## DCLK3 (Serine/threonine-protein kinase DCLK3), Homo sapiens

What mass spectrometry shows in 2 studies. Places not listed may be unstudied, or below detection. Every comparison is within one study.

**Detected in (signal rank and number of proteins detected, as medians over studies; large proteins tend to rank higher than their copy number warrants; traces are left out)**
* lymphoma cell lines: #3400 of 9100 (1 study)
* pericytes: #3700 of 6500 (1 study)
* pericytes (Homo sapiens with Severe acute respiratory syndrome coronavirus 2): #4600 of 6500 (1 study)